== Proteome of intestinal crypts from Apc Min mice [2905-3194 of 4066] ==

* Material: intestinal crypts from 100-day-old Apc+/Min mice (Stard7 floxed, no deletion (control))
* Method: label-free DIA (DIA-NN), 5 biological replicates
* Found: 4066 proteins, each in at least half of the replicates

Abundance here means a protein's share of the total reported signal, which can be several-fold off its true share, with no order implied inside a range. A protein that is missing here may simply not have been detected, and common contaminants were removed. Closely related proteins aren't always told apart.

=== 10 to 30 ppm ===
* 2210010C04Rik, RIKEN cDNA 2210010C04 gene
* Abcb4/Abcb1a, Phosphatidylcholine translocator ABCB4
* Ablim1, Actin-binding LIM protein 1
* Acot8, Acyl-coenzyme A thioesterase 8
* Actr10, Actin-related protein 10
* Actr6, Actin-related protein 6
* Actr8, Actin-related protein 8
* Acy1, Aminoacylase-1
* Adprs, ADP-ribosylhydrolase ARH3
* Adrm1, Proteasomal ubiquitin receptor ADRM1
* Agfg2, Arf-GAP domain and FG repeat-containing protein 2
* Agk, Acylglycerol kinase, mitochondrial
* Ahcyl2, Putative adenosylhomocysteinase 3
* Akap8, A-kinase anchor protein 8
* Alcam, CD166 antigen
* Ank1, Ankyrin-1
* Ano1, Anoctamin-1
* Ap2a2, AP-2 complex subunit alpha-2
* Ap3d1, AP-3 complex subunit delta-1
* Apex1, DNA repair nuclease/redox regulator APEX1
* Aplp2, Amyloid-like protein 2
* Arap2, Arf-GAP with Rho-GAP domain, ANK repeat and PH domain-containing protein 2
* Arhgap5, Rho GTPase-activating protein 5
* Arhgef10l, Rho guanine nucleotide exchange factor 10-like protein
* Ascc3, Activating signal cointegrator 1 complex subunit 3
* Asl, Argininosuccinate lyase
* Aspscr1, Tether containing UBX domain for GLUT4
* Atad2b, ATPase family, AAA domain-containing 2B
* Atg16l1, Autophagy-related protein 16-1
* B3gnt7, UDP-GlcNAc:betaGal beta-1,3-N-acetylglucosaminyltransferase 7
* Ca8, Carbonic anhydrase-related protein
* Cables1, CDK5 and ABL1 enzyme substrate 1
* Carm1, Histone-arginine methyltransferase CARM1
* Ccdc149, Coiled-coil domain-containing 149
* Ccdc71l, Coiled-coil domain-containing 71-like
* Ccz1, Vacuolar fusion protein CCZ1 homolog
* Cdc42bpg, Serine/threonine-protein kinase MRCK gamma
* Cdt1, DNA replication factor Cdt1
* Cep170b, Centrosomal protein of 170 kDa protein B
* Ces1d, Carboxylesterase 1D
* Chid1, Chitinase domain-containing protein 1
* Ciapin1, Anamorsin
* Cisd1, CDGSH iron-sulfur domain-containing protein 1
* Ciz1, CDKN1A-interacting zinc finger protein 1
* Clca4a, Calcium-activated chloride channel regulator 4A
* Clpp, ATP-dependent Clp protease proteolytic subunit, mitochondrial
* Clu, Clusterin
* Cnot9, CCR4-NOT transcription complex subunit 9
* Cnp, 2',3'-cyclic-nucleotide 3'-phosphodiesterase
* Cntrl, Centriolin
* Col12a1, Collagen alpha-1(XII) chain
* Commd6, COMM domain-containing protein 6
* Coq3, Ubiquinone biosynthesis O-methyltransferase, mitochondrial
* Csnk2a1, Casein kinase II subunit alpha
* Csrp2, Cysteine and glycine-rich protein 2
* Ctdspl2, CTD small phosphatase-like protein 2
* Ddx24, ATP-dependent RNA helicase DDX24
* Defa22/Defa21, Alpha-defensin 22
* Dhx38, RNA helicase
* Dnaja1, DnaJ homolog subfamily A member 1
* Dnajc8, DnaJ homolog subfamily C member 8
* Drap1, Dr1-associated corepressor
* Dync1i2, Cytoplasmic dynein 1 intermediate chain 2
* Ears2, Nondiscriminating glutamyl-tRNA synthetase EARS2, mitochondrial
* Egln1, Egl nine homolog 1
* Ehmt1, Histone-lysine N-methyltransferase EHMT1
* Eif3b, Eukaryotic translation initiation factor 3 subunit B
* Eif3f, Eukaryotic translation initiation factor 3 subunit F
* Eif3h, Eukaryotic translation initiation factor 3 subunit H
* Emc1, ER membrane protein complex subunit 1
* Emc3, ER membrane protein complex subunit 3
* Ep400, E1A-binding protein p400
* Ephx2, Bifunctional epoxide hydrolase 2
* Erbb2, Receptor tyrosine-protein kinase erbB-2
* Erh, Enhancer of rudimentary homolog
* Exoc1, Exocyst complex component 1
* Exosc3, Exosome complex component RRP40
* Exosc5, Exosome complex component RRP46
* Exosc8, Exosome complex component RRP43
* Fadd, FAS-associated death domain protein
* Faf2, FAS-associated factor 2
* Fah, Fumarylacetoacetase
* Fam120c, Constitutive coactivator of PPAR-gamma-like protein 2
* Farp1, FERM, ARHGEF and pleckstrin domain-containing protein 1
* Fhit, Bis(5'-adenosyl)-triphosphatase
* Fth1, Ferritin heavy chain
* G3bp2, Ras GTPase-activating protein-binding protein 2
* Galnt6, Polypeptide N-acetylgalactosaminyltransferase 6
* Gatb, Glutamyl-tRNA(Gln) amidotransferase subunit B, mitochondrial
* Gbe1, 1,4-alpha-glucan-branching enzyme
* Gcfc2, Intron Large complex component GCFC2
* Git2, ARF GTPase-activating protein GIT2
* Gk, Glycerol kinase
* Gm1123, CAR-like soluble protein
* Gmfb, Glia maturation factor beta
* Gna11, Guanine nucleotide-binding protein subunit alpha-11
* Gopc, Golgi-associated PDZ and coiled-coil motif-containing protein
* Gorasp2, Golgi reassembly-stacking protein 2
* Gsta3, Glutathione S-transferase A3
* Gsta4, Glutathione S-transferase A4
* Gstm3, Glutathione S-transferase Mu 3
* Gtpbp1, GTP-binding protein 1
* Gtpbp3, 5-taurinomethyluridine-[tRNA] synthase subunit GTPB3, mitochondrial
* Guf1, Translation factor Guf1, mitochondrial
* Hmbs, Porphobilinogen deaminase
* Hmox2, Heme oxygenase 2
* Hnrnpul1, Heterogeneous nuclear ribonucleoprotein U-like protein 1
* Hsd17b2, Estradiol 17-beta-dehydrogenase 2
* Hsdl2, Hydroxysteroid dehydrogenase-like protein 2
* Iars2, Isoleucine--tRNA ligase, mitochondrial
* Ido1, Indoleamine 2,3-dioxygenase 1
* Igbp1, Immunoglobulin-binding protein 1
* Igkv4-58, Immunoglobulin kappa variable 4-58
* Il1rn, Interleukin-1 receptor antagonist protein
* Ilkap, Integrin-linked kinase-associated serine/threonine phosphatase 2C
* Inpp1, Inositol polyphosphate 1-phosphatase
* Ipo4, Importin-4
* Irf2bpl, Probable E3 ubiquitin-protein ligase IRF2BPL
* Itpkc, Inositol-trisphosphate 3-kinase C
* Kdm1a, Lysine-specific histone demethylase 1A
* Khdc4, KH homology domain-containing protein 4
* Khdrbs3, KH domain-containing, RNA-binding, signal transduction-associated protein 3
* Kif1c, Kinesin-like protein KIF1C
* Kif2c, Kinesin-like protein KIF2C
* Klc2, Kinesin light chain 2
* Lactb, Serine beta-lactamase-like protein LACTB, mitochondrial
* Lig3, DNA ligase 3
* Lrrc20, Leucine-rich repeat-containing protein 20
* Mal2, Protein MAL2
* Man2a1, Alpha-mannosidase 2
* Mapkapk2, MAP kinase-activated protein kinase 2
* Mapre3, Microtubule-associated protein RP/EB family member 3
* Matn2, Matrilin-2
* Mcc, Mutated in colorectal cancers
* Mcl1, Induced myeloid leukemia cell differentiation protein Mcl-1 homolog
* Mcpt4, Mast cell protease 4
* Mcrip1, Mapk-regulated corepressor-interacting protein 1
* Med1, Mediator of RNA polymerase II transcription subunit 1
* Metap1d, Methionine aminopeptidase 1D, mitochondrial
* Mettl27, Methyltransferase-like 27
* Mff, Mitochondrial fission factor
* Micall2, MICAL-like protein 2
* Mpp7, MAGUK p55 subfamily member 7
* Mrpl20, Large ribosomal subunit protein bL20m
* Mrps31, Small ribosomal subunit protein mS31
* Mta1/Mta3, Metastasis-associated protein MTA1
* Mtrex, Exosome RNA helicase MTR4
* Mvb12a, Multivesicular body subunit 12A
* Nadk, NAD kinase
* Nap1l4, Nucleosome assembly protein 1-like 4
* Ncoa6, Nuclear receptor coactivator 6
* Ndufa9, NADH dehydrogenase [ubiquinone] 1 alpha subcomplex subunit 9, mitochondrial
* Nedd8, Ubiquitin-like protein NEDD8
* Nek1, Serine/threonine-protein kinase Nek1
* Nek7, Serine/threonine-protein kinase Nek7
* Nhsl1, NHS-like protein 1
* Nit2, Omega-amidase NIT2
* Nkiras2, NF-kappa-B inhibitor-interacting Ras-like protein 2
* Nln, Neurolysin, mitochondrial
* Nploc4, Nuclear protein localization protein 4 homolog
* Nsa2, Ribosome biogenesis protein NSA2 homolog
* Ntpcr, Cancer-related nucleoside-triphosphatase homolog
* Nub1, NEDD8 ultimate buster 1
* Nudt19, Acyl-coenzyme A diphosphatase NUDT19
* Nvl, Nuclear valosin-containing protein-like
* Oas3, 2'-5'-oligoadenylate synthase 3
* Ogt, UDP-N-acetylglucosamine--peptide N-acetylglucosaminyltransferase 110 kDa subunit
* Orc1, Origin recognition complex subunit 1
* Osbpl9, Oxysterol-binding protein-related protein 9
* Otud6b, Deubiquitinase OTUD6B
* Parp14, Protein mono-ADP-ribosyltransferase PARP14
* Parp4, Protein mono-ADP-ribosyltransferase PARP4
* Pcdh1, Protocadherin 1
* Pde2a, cGMP-dependent 3',5'-cyclic phosphodiesterase
* Pex39, Peroxisomal biogenesis factor 39
* Pf4, Platelet factor 4
* Pfdn4, Prefoldin subunit 4
* Phip, PH-interacting protein
* Pnpla6, Patatin-like phospholipase domain-containing protein 6
* Pold2, DNA polymerase delta subunit 2
* Polrmt, DNA-directed RNA polymerase, mitochondrial
* Pop4, Ribonuclease P protein subunit p29
* Ppan, Suppressor of SWI4 1 homolog
* Ppfia2, Liprin-alpha-2
* Pphln1, Periphilin-1
* Ppip5k2, Inositol hexakisphosphate and diphosphoinositol-pentakisphosphate kinase 2
* Ppm1b, Protein phosphatase 1B
* Ppp1ca, Serine/threonine-protein phosphatase PP1-alpha catalytic subunit
* Ppp1r13b, Apoptosis-stimulating of p53 protein 1
* Ppp1r13l, RelA-associated inhibitor
* Ppp1r14b, Protein phosphatase 1 regulatory subunit 14B
* Prag1, Inactive tyrosine-protein kinase PRAG1
* Prdm2, PR domain-containing 2, with ZNF domain
* Prelp, Prolargin
* Prpf8, Pre-mRNA-processing-splicing factor 8
* Prph, Peripherin
* Psip1, PC4 and SFRS1-interacting protein
* Psmb2, Proteasome subunit beta type-2
* Psmd10, 26S proteasome non-ATPase regulatory subunit 10
* Psph, Phosphoserine phosphatase
* Ptges2, Prostaglandin E synthase 2
* Puf60, Poly(U)-binding-splicing factor PUF60
* Q3U6N9, UPF0488 protein C8orf33 homolog
* Q9D7E4, UPF0449 protein C19orf25 homolog
* Rab11fip5, Rab11 family-interacting protein 5
* Rab5c, Ras-related protein Rab-5C
* Ranbp9, Ran-binding protein 9
* Rasa4, Ras GTPase-activating protein 4
* Rbck1, RanBP-type and C3HC4-type zinc finger-containing protein 1
* Rbm15b, Putative RNA-binding protein 15B
* Rbm26, RNA-binding protein 26
* Rbm33, RNA-binding protein 33
* Rdh14, Retinol dehydrogenase 14
* Rell1, RELT-like protein 1
* Rexo2, Oligoribonuclease, mitochondrial
* Rhbdf2, Inactive rhomboid protein 2
* Rhog, Rho-related GTP-binding protein RhoG
* Rhot2, Mitochondrial Rho GTPase 2
* Rnf113a2, Ring finger protein 113A2
* Rnf13, E3 ubiquitin-protein ligase RNF13
* Rnf6, E3 ubiquitin-protein ligase RNF6
* Rrp12, RRP12-like protein
* Rrp8, Ribosomal RNA-processing protein 8
* RTRAF, RNA transcription, translation and transport factor protein
* Samd1, Sterile alpha motif domain-containing protein 1
* Sars2, Serine--tRNA ligase, mitochondrial
* Sec13, Protein SEC13 homolog
* Septin8, Septin-8
* Sf3b4, Splicing factor 3B subunit 4
* Sh3d21, SH3 domain-containing protein 21
* Sipa1l1, Signal-induced proliferation-associated 1-like protein 1
* Slc35e1, Solute carrier family 35 member E1
* Slc39a5, Zinc transporter ZIP5
* Slc4a1, Band 3 anion transport protein
* Smad1, Mothers against decapentaplegic homolog 1
* Smchd1, Structural maintenance of chromosomes flexible hinge domain-containing protein 1
* Smu1, WD40 repeat-containing protein SMU1
* Snrpb2, U2 small nuclear ribonucleoprotein B''
* Snx27, Sorting nexin-27
* Specc1l, Cytospin-A
* Spen, Msx2-interacting protein
* Spint2, Kunitz-type protease inhibitor 2
* Srp54, Signal recognition particle subunit SRP54
* St14, Suppressor of tumorigenicity 14 protein homolog
* Stat1, Signal transducer and activator of transcription 1
* Stx16, Syntaxin-16
* Stx5, Syntaxin-5
* Sun1, SUN domain-containing protein 1
* Surf1, Surfeit locus protein 1
* Svs1, Amine oxidase
* Svs2, Seminal vesicle secretory protein 2
* Syap1, Synapse-associated protein 1
* Syne2, Nesprin-2
* Synj1, Synaptojanin-1
* Synpo, Synaptopodin
* Tada3, Transcriptional adapter 3
* Taf6l, TAF6-like RNA polymerase II p300/CBP-associated factor-associated factor 65 kDa subunit 6L
* Tap2, Antigen peptide transporter 2
* Tdrd3, Tudor domain-containing protein 3
* Tdrd7, Tudor domain-containing protein 7
* Thnsl2, Threonine synthase-like 2
* Timm21, Mitochondrial import inner membrane translocase subunit Tim21
* Tm9sf2, Transmembrane 9 superfamily member 2
* Tmco3, Transmembrane and coiled-coil domain-containing protein 3
* Tmem87a, Transmembrane protein 87A
* Tmub1, Transmembrane and ubiquitin-like domain-containing protein 1
* Tnik, Traf2 and NCK-interacting protein kinase
* Tnip1, TNFAIP3-interacting protein 1
* Trappc11, Trafficking protein particle complex subunit 11
* Trim56, E3 ubiquitin-protein ligase TRIM56
* Trmt2a, tRNA (uracil-5-)-methyltransferase homolog A
* Trnt1, CCA tRNA nucleotidyltransferase 1, mitochondrial
* Tsc2, Tuberin
* Ttll12, Tubulin--tyrosine ligase-like protein 12
* Tubb6, Tubulin beta-6 chain
* Txlna, Alpha-taxilin
* U2surp, U2 snRNP-associated SURP motif-containing protein
* Ubl4a, Ubiquitin-like protein 4A
* Uros, Uroporphyrinogen-III synthase
* Usp47, Ubiquitin carboxyl-terminal hydrolase 47
* Utp11, Probable U3 small nucleolar RNA-associated protein 11
* Wars2, Tryptophan--tRNA ligase, mitochondrial
* Wdr46, WD repeat-containing protein 46
* Yes1, Tyrosine-protein kinase Yes
* Ythdf2, YTH domain-containing family protein 2
* Zc3h13, Zinc finger CCCH domain-containing protein 13
* Zc3hc1, Zinc finger C3HC-type protein 1
* Znf655, Zinc finger protein 655
* Znf668, Zinc finger protein 668
* Znf687, Zinc finger protein 687